# PDCD6IP, Programmed cell death 6-interacting protein in Macaca mulatta

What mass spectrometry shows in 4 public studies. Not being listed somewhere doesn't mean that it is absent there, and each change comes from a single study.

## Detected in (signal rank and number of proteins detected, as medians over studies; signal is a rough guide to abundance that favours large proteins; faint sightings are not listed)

fallopian tube [rank 460 of 6400 (1 study)]
spleen [rank 470 of 6400 (1 study)]
aortic arch [rank 430 of 4800 (1 study)]
lung [rank 490 of 6200 (1 study)]
stomach [rank 590 of 6600 (1 study)]
ileocecum [rank 560 of 5300 (1 study)]
skin of back [rank 600 of 5300 (1 study)]
kidney [rank 670 of 5900 (1 study)]
uterus [rank 600 of 4800 (1 study)]
adrenal gland [rank 740 of 7100 (1 study)]
thymus [rank 720 of 6800 (1 study)]
thyroid gland [rank 630 of 5000 (1 study)]
hypothalamus [rank 710 of 6100 (1 study)]
carotid artery [rank 620 of 4500 (1 study)]
seminal plasma [rank 380 of 1600 (1 study)]
femoral artery [rank 560 of 3500 (1 study)]
cecum [rank 770 of 6500 (1 study)]
ovary [rank 670 of 4400 (1 study)]
supramarginal gyrus [rank 840 of 6200 (1 study)]
superior temporal gyrus [rank 840 of 6000 (1 study)]
duodenum [rank 840 of 5900 (1 study)]
hippocampus [rank 830 of 5800 (1 study)]
femoral vein [rank 660 of 3300 (1 study)]
heart [rank 760 of 3300 (1 study)]
facial skin [rank 870 of 3400 (1 study)]
pancreas [rank 1200 of 5300 (1 study)]
liver [rank 1300 of 4900 (1 study)]
primary visual cortex [rank 670 of 1200 (1 study)]
skeletal muscle [rank 940 of 2000 (1 study)]
dorsolateral prefrontal cortex [rank 700 of 1100 (1 study)]
entorhinal cortex [rank 760 of 1300 (1 study)]
pituitary gland [rank 2100 of 7200 (1 study)]
frontal pole [rank 2200 of 6000 (1 study)]

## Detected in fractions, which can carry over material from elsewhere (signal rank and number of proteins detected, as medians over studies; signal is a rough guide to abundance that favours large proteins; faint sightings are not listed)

amniotic fluid, depleted of abundant proteins [rank 340 of 1300 (1 study)]

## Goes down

albumin-depleted amniotic fluid from pregnant rhesus macaques | gestation day 135 vs day 85 | 1.4-fold (n=7)
albumin-depleted amniotic fluid from pregnant rhesus macaques | gestation day 135 vs day 110 | 1.3-fold (n=7)